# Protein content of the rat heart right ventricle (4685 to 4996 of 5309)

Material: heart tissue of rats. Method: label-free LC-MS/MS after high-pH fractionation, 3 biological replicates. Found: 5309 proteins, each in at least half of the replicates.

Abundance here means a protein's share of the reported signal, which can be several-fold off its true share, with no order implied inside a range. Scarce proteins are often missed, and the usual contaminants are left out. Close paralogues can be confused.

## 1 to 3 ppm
- Abcb6 (ATP-binding cassette sub-family B member 6)
- Abcb9 (ABC-type oligopeptide transporter ABCB9)
- Abhd5 (abhydrolase domain containing 5)
- Ace2 (angiotensin I converting enzyme 2)
- Acsl4 (Long-chain-fatty-acid--CoA ligase 4)
- Adam17 (ADAM metallopeptidase domain 17)
- Adam9 (ADAM metallopeptidase domain 9)
- Adgrf5 (Adhesion G protein-coupled receptor F5)
- Afap1l1 (actin filament associated protein 1-like 1)
- Agpat1 (1-acylglycerol-3-phosphate O-acyltransferase 1)
- Ahctf1 (AT hook containing transcription factor 1)
- Aida (axin interactor, dorsalization associated)
- Alg11 (ALG11, alpha-1,2-mannosyltransferase)
- Amph (amphiphysin)
- Amy1a (amylase, alpha 1A (salivary))
- Ankrd44 (ankyrin repeat domain 44)
- Ap1s1 (adaptor-related protein complex 1, sigma 1 subunit)
- Apba1 (amyloid beta (A4) precursor protein-binding, family A, member 1)
- Apopt1 (apoptogenic 1, mitochondrial)
- Aqr (aquarius intron-binding spliceosomal factor)
- Arhgap44 (Rho GTPase-activating protein 44)
- Armc6 (armadillo repeat containing 6)
- Atg9a (Autophagy-related protein 9A)
- Atp11c (ATPase, class VI, type 11C)
- Atp2b2 (ATPase, Ca++ transporting, plasma membrane 2)
- Atp6ap1 (ATPase, H+ transporting, lysosomal accessory protein 1)
- Atp6ap2 (ATPase, H+ transporting, lysosomal accessory protein 2)
- Atp9b (Probable phospholipid-transporting ATPase IIB)
- AU040320 (dyslexia susceptibility 2-like)
- B3gnt1 (N-acetyllactosaminide beta-1,3-N-acetylglucosaminyltransferase-like)
- Bak1 (BCL2-antagonist/killer 1)
- Becn1 (beclin 1, autophagy related)
- Bid (BH3-interacting domain death agonist)
- Bloc1s1 (Biogenesis of lysosome-related organelles complex 1 subunit 1)
- Bod1 (biorientation of chromosomes in cell division 1)
- Btbd1 (BTB (POZ) domain containing 1)
- C1qtnf9 (C1q and tumor necrosis factor related protein 9)
- C2cd2 (C2 calcium-dependent domain containing 2)
- Cc2d1a (coiled-coil and C2 domain containing 1A)
- Ccdc167 (coiled-coil domain containing 167)
- Ccdc6 (coiled-coil domain containing 6)
- Cd276 (Cd276 molecule)
- Cd300lg (Cd300 molecule-like family member G)
- Cdc42ep4 (CDC42 effector protein (Rho GTPase binding) 4)
- Cdh11 (cadherin 11)
- Cers4 (ceramide synthase 4)
- Cggbp1 (CGG triplet repeat binding protein 1)
- Clcn3 (chloride channel, voltage-sensitive 3)
- Clec16a (C-type lectin domain family 16, member A)
- Cplx2 (complexin 2)
- Cpne2 (copine II)
- Crmp1 (Dihydropyrimidinase-related protein 1)
- Ctbs (Di-N-acetylchitobiase)
- Ctnnal1 (catenin (cadherin associated protein), alpha-like 1)
- Cttnbp2nl (CTTNBP2 N-terminal like)
- Cul9 (cullin 9)
- Cybc1 (Cytochrome b-245 chaperone 1)
- Dap (death-associated protein)
- Dbndd2 (dysbindin (dystrobrevin binding protein 1) domain containing 2)
- Dennd5b (DENN/MADD domain containing 5B)
- Dhrsx (dehydrogenase/reductase (SDR family) X-linked)
- Dhx36 (ATP-dependent DNA/RNA helicase DHX36)
- Dido1 (death inducer-obliterator 1)
- Dnajc1 (DnaJ (Hsp40) homolog, subfamily C, member 1)
- Dnmbp (dynamin binding protein)
- Dph2 (2-(3-amino-3-carboxypropyl)histidine synthase subunit 2)
- Dym (Dymeclin)
- Edc3 (enhancer of mRNA decapping 3)
- Eif3k (eukaryotic translation initiation factor 3, subunit K)
- Elp5 (elongator acetyltransferase complex subunit 5)
- Emc10 (ER membrane protein complex subunit 10)
- Emc6 (ER membrane protein complex subunit 6)
- Emilin2 (elastin microfibril interfacer 2)
- Eml3 (echinoderm microtubule associated protein like 3)
- ENSRNOG00000010062 (Uncharacterized protein)
- ENSRNOG00000010407 (peroxisomal biogenesis factor 5)
- ENSRNOG00000013738 (glutaredoxin-like protein)
- ENSRNOG00000042319 (Uncharacterized protein)
- ENSRNOG00000043155 (Uncharacterized protein)
- ENSRNOG00000045966 (Uncharacterized protein)
- ENSRNOG00000047972 (ribonuclease P/MRP 14 subunit)
- ENSRNOG00000048696 (Uncharacterized protein)
- Epha4 (Eph receptor A4)
- Eral1 (Era-like 12S mitochondrial rRNA chaperone 1)
- Exosc6 (exosome component 6)
- F8a1 (coagulation factor VIII-associated 1)
- Fam107b (family with sequence similarity 107, member B)
- Fam192a (NEFA-interacting nuclear protein NIP30)
- Fam20b (family with sequence similarity 20, member B)
- Fam91a1 (family with sequence similarity 91, member A1)
- Fbxo4 (F-box protein 4)
- Fbxw11 (F-box and WD repeat domain containing 11)
- Fgd5 (FYVE, RhoGEF and PH domain containing 5)
- Fgfr1op2 (FGFR1 oncogene partner 2)
- Filip1l (filamin A interacting protein 1-like)
- Fmnl1 (formin-like 1)
- Fndc3a (fibronectin type III domain containing 3a)
- Fyn (Tyrosine-protein kinase Fyn)
- Fyttd1 (forty-two-three domain containing 1)
- Gas6 (Growth arrest-specific protein 6)
- Gatsl2 (GATS protein-like 2)
- Ggact (gamma-glutamylamine cyclotransferase)
- Gkap1 (G kinase anchoring protein 1)
- Glod5 (glyoxalase domain containing 5)
- Glyctk (Glycerate kinase)
- Golga1 (golgin A1)
- Gpr108 (G protein-coupled receptor 108)
- Gtf2a2 (general transcription factor IIA, 2)
- Hmgcs1 (Hydroxymethylglutaryl-CoA synthase, cytoplasmic)
- Hmgn3 (high mobility group nucleosomal binding domain 3)
- Hook1 (hook microtubule-tethering protein 1)
- Hspa2 (Heat shock-related 70 kDa protein 2)
- Igfbp3 (insulin-like growth factor binding protein 3)
- Ikbip (Inhibitor of nuclear factor kappa-B kinase-interacting protein)
- Ina (internexin neuronal intermediate filament protein, alpha)
- Ints11 (cleavage and polyadenylation specific factor 3-like)
- Ints13 (asunder, spermatogenesis regulator)
- Ints3 (integrator complex subunit 3)
- Ints4 (integrator complex subunit 4)
- Irak1 (interleukin-1 receptor-associated kinase 1)
- Itga3 (integrin, alpha 3)
- Itgb2 (integrin, beta 2)
- Itpr2 (inositol 1,4,5-trisphosphate receptor, type 2)
- Jam2 (junctional adhesion molecule 2)
- Josd2 (Josephin domain containing 2)
- Kcnj3 (potassium inwardly-rectifying channel, subfamily J, member 3)
- Kcnq1 (potassium voltage-gated channel, KQT-like subfamily, member 1)
- Larp1b (La ribonucleoprotein domain family, member 1B)
- Lmtk2 (lemur tyrosine kinase 2)
- LOC501437 (CD99 molecule-like 2)
- Lrrc8c (leucine rich repeat containing 8 family, member C)
- Lyrm2 (LYR motif-containing protein 2)
- Lysmd1 (LysM and putative peptidoglycan-binding domain-containing protein 1)
- Lysmd2 (LysM, putative peptidoglycan-binding, domain containing 2)
- Lyve1 (lymphatic vessel endothelial hyaluronan receptor 1)
- Malsu1 (mitochondrial assembly of ribosomal large subunit 1)
- Man1c1 (mannosidase, alpha, class 1C, member 1)
- Mapkap1 (mitogen-activated protein kinase associated protein 1)
- Marveld1 (MARVEL (membrane-associating) domain containing 1)
- Mettl15 (similar to RIKEN cDNA 0610027B03)
- Mfap1a (microfibrillar-associated protein 1A)
- Mgp (matrix Gla protein)
- Mmp2 (72 kDa type IV collagenase)
- Mphosph6 (M phase phosphoprotein 6)
- Mpp5 (membrane protein, palmitoylated 5 (MAGUK p55 subfamily member 5))
- Mpped2 (Metallophosphoesterase MPPED2)
- Msln (mesothelin)
- Msto1 (misato 1, mitochondrial distribution and morphology regulator)
- Mthfd2l (Bifunctional methylenetetrahydrofolate dehydrogenase/cyclohydrolase 2, mitochondrial)
- Mtss1 (metastasis suppressor 1)
- Mvb12a (multivesicular body subunit 12A)
- Mvd (mevalonate (diphospho) decarboxylase)
- Mxra7 (matrix-remodelling associated 7)
- N6amt1 (N-6 adenine-specific DNA methyltransferase 1 (putative))
- Nckap1l (NCK associated protein 1 like)
- Nedd1 (neural precursor cell expressed, developmentally down-regulated 1)
- Nefm (neurofilament, medium polypeptide)
- Neu3 (Sialidase-3)
- Neurl2 (neuralized E3 ubiquitin protein ligase 2)
- Nfyc (Nuclear transcription factor Y subunit gamma)
- Nibp
- Nme6 (NME/NM23 nucleoside diphosphate kinase 6)
- Nmi (N-myc (and STAT) interactor)
- Ntaq1 (Protein N-terminal glutamine amidohydrolase)
- Osbpl2 (oxysterol binding protein-like 2)
- Pacs2 (phosphofurin acidic cluster sorting protein 2)
- Pcdh1 (protocadherin 1)
- Pcmtd2 (protein-L-isoaspartate (D-aspartate) O-methyltransferase domain containing 2)
- Pdcd11 (programmed cell death 11)
- Pde7b (phosphodiesterase 7B)
- Pex7 (peroxisomal biogenesis factor 7)
- Pgghg (ATH1, acid trehalase-like 1 (yeast))
- Pgpep1 (Pyroglutamyl-peptidase 1)
- Phldb2 (pleckstrin homology-like domain, family B, member 2)
- Pick1 (protein interacting with PRKCA 1)
- Pip5k1a (phosphatidylinositol-4-phosphate 5-kinase, type 1, alpha)
- Pitpnc1 (phosphatidylinositol transfer protein, cytoplasmic 1)
- Pja2 (praja ring finger 2, E3 ubiquitin protein ligase)
- Pla2g16 (phospholipase A2, group XVI)
- Pla2g2a (Phospholipase A2, membrane associated)
- Pld3 (5'-3' exonuclease PLD3)
- Pld4 (phospholipase D family, member 4)
- Plekha1 (pleckstrin homology domain containing, family A (phosphoinositide binding specific) member 1)
- Plekha2 (pleckstrin homology domain-containing, family A (phosphoinositide binding specific) member 2)
- Pls1 (plastin 1)
- Pltp (phospholipid transfer protein)
- Pnkp (polynucleotide kinase 3-phosphatase)
- Polr1c (polymerase (RNA) I polypeptide C)
- Polr2j (polymerase (RNA) II (DNA directed) polypeptide J)
- Ppfibp2 (PTPRF interacting protein, binding protein 2 (liprin beta 2))
- Ppp1r10 (protein phosphatase 1, regulatory subunit 10)
- Ppp1r14a (protein phosphatase 1, regulatory (inhibitor) subunit 14A)
- Ppp2cb (Serine/threonine-protein phosphatase 2A catalytic subunit beta isoform)
- Prcc (papillary renal cell carcinoma (translocation-associated))
- Prkd2 (Serine/threonine-protein kinase D2)
- Proc (protein C)
- Prpf39 (pre-mRNA processing factor 39)
- Ptprb (protein tyrosine phosphatase, receptor type, B)
- Ptprd (protein tyrosine phosphatase, receptor type, D)
- Ptprk (protein tyrosine phosphatase, receptor type, K)
- Pum2 (pumilio RNA-binding family member 2)
- Pxk (PX domain-containing protein kinase-like protein)
- Qrich1 (glutamine-rich 1)
- Rab3il1 (RAB3A interacting protein (rabin3)-like 1)
- Rac2 (ras-related C3 botulinum toxin substrate 2 (rho family, small GTP binding protein Rac2))
- Rapgef2 (Rap guanine nucleotide exchange factor (GEF) 2)
- Rbm22 (Pre-mRNA-splicing factor RBM22)
- Reep1 (receptor accessory protein 1)
- Rell1 (RELT-like 1)
- Retreg1 (Reticulophagy regulator 1)
- RGD1304884 (similar to RIKEN cDNA 6430548M08)
- RGD1306215 (similar to hypothetical protein MGC36831)
- RGD1309808 (similar to apolipoprotein L2)
- RGD1560833 (MKL/myocardin-like 2)
- RGD1562037 (similar to OTTHUMP00000046255)
- Rgs18 (regulator of G-protein signaling 18)
- Rilpl2 (RILP-like protein 2)
- Rimbp2 (RIMS binding protein 2)
- Rnf40 (ring finger protein 40, E3 ubiquitin protein ligase)
- Rpp30 (ribonuclease P/MRP 30 subunit)
- Rprd1a (regulation of nuclear pre-mRNA domain containing 1A)
- Rxra (retinoid X receptor alpha)
- S100b (S100 calcium binding protein B)
- Samd4a (sterile alpha motif domain containing 4A)
- Sbk2 (Serine/threonine-protein kinase SBK2)
- Sec14l2 (SEC14-like 2 (S. cerevisiae))
- Selenot (Thioredoxin reductase-like selenoprotein T)
- Selenow (selenoprotein W, 1)
- Serinc1 (Serine incorporator 1)
- Serpinb1a (Leukocyte elastase inhibitor A)
- Sestd1 (SEC14 and spectrin domains 1)
- Setd6 (N-lysine methyltransferase SETD6)
- Sgce (sarcoglycan, epsilon)
- Sharpin (Sharpin)
- Shc1 (SHC (Src homology 2 domain containing) transforming protein 1)
- Sidt2 (SID1 transmembrane family, member 2)
- Sipa1 (signal-induced proliferation-associated 1)
- Skap2 (Src kinase-associated phosphoprotein 2)
- Slc22a3 (Solute carrier family 22 member 3)
- Slc25a21 (solute carrier family 25 (mitochondrial oxoadipate carrier), member 21)
- Slc25a40 (Mitochondrial glutathione transporter SLC25A40)
- Slc2a1 (Solute carrier family 2, facilitated glucose transporter member 1)
- Slc38a3 (Sodium-coupled neutral amino acid transporter 3)
- Slc43a1 (solute carrier family 43 (amino acid system L transporter), member 1)
- Slc4a1ap (solute carrier family 4 (anion exchanger), member 1, adaptor protein)
- Smad2 (SMAD family member 2)
- Snx15 (sorting nexin 15)
- Snx17 (sorting nexin 17)
- Spcs1 (signal peptidase complex subunit 1 homolog (S. cerevisiae))
- Spin1 (spindlin 1)
- Sptlc1 (Serine palmitoyltransferase 1)
- Sptlc2 (serine palmitoyltransferase, long chain base subunit 2)
- Srgap2 (SLIT-ROBO Rho GTPase activating protein 2)
- St3gal6 (ST3 beta-galactoside alpha-2,3-sialyltransferase 6)
- Stx5 (syntaxin 5)
- Syk (spleen tyrosine kinase)
- Syp (synaptophysin)
- Taok2 (TAO kinase 2)
- Tax1bp3 (Tax1 (human T-cell leukemia virus type I) binding protein 3)
- Tbc1d2b (TBC1 domain family, member 2B)
- Tdrkh (tudor and KH domain containing)
- Thoc1 (THO complex 1)
- Thoc3 (THO complex 3)
- Timmdc1 (translocase of inner mitochondrial membrane domain containing 1)
- Tmcc1 (transmembrane and coiled-coil domain family 1)
- Tmem126b (Complex I assembly factor TMEM126B, mitochondrial)
- Tmem160 (transmembrane protein 160)
- Tmem205 (transmembrane protein 205)
- Tmem214 (Transmembrane protein 214)
- Tmem223 (transmembrane protein 223)
- Tmem30a (Cell cycle control protein 50A)
- Tmem87a (transmembrane protein 87A)
- Tmem9b (TMEM9 domain family, member B)
- Tnpo2 (transportin 2)
- Tom1l1 (target of myb1 (chicken)-like 1)
- Top2a (topoisomerase (DNA) II alpha)
- Tor1b (torsin family 1, member B)
- Tor3a (Torsin-3A)
- Traf2 (Tnf receptor-associated factor 2)
- Trappc2 (trafficking protein particle complex 2)
- Trim16 (tripartite motif-containing 16)
- Trip6 (thyroid hormone receptor interactor 6)
- Ttl (tubulin tyrosine ligase)
- Tyw1 (tRNA-yW synthesizing protein 1 homolog (S. cerevisiae))
- Ube2g2 (ubiquitin-conjugating enzyme E2G 2)
- Ube2q1 (ubiquitin-conjugating enzyme E2Q family member 1)
- Ubl3 (ubiquitin-like 3)
- Ubxn7 (UBX domain-containing protein 7-like)
- Uhrf1bp1 (UHRF1 binding protein 1)
- Upf3b (UPF3 regulator of nonsense transcripts homolog B (yeast))
- Uprt (uracil phosphoribosyltransferase (FUR1) homolog (S. cerevisiae))
- Vkorc1l1 (vitamin K epoxide reductase complex, subunit 1-like 1)
- Vnn3 (vanin 3)
- Vrk1 (vaccinia related kinase 1)
- Wash (WAS protein family homolog)
- Wdr18 (WD repeat domain 18)
- Wdr6 (tRNA (34-2'-O)-methyltransferase regulator WDR6)
- Xpnpep2 (X-prolyl aminopeptidase (aminopeptidase P) 2, membrane-bound)
- Xpo4 (exportin 4)
- Xpo5 (exportin 5)
- Xrcc1 (DNA repair protein XRCC1)
- Xrcc6 (X-ray repair complementing defective repair in Chinese hamster cells 6)
- Xxylt1 (xyloside xylosyltransferase 1)
- Yif1a (Yip1 interacting factor homolog A (S. cerevisiae))
- Yrdc (yrdC N(6)-threonylcarbamoyltransferase domain containing)
- Zc2hc1a (zinc finger, C2HC-type containing 1A)
- Zc3h4 (zinc finger CCCH-type containing 4)
- Zcchc6 (zinc finger, CCHC domain containing 6)
- Zfand1 (zinc finger, AN1-type domain 1)
- Zfand6 (AN1-type zinc finger protein 6)
- Zfyve1 (zinc finger, FYVE domain containing 1)
- Znrf1 (zinc and ring finger 2)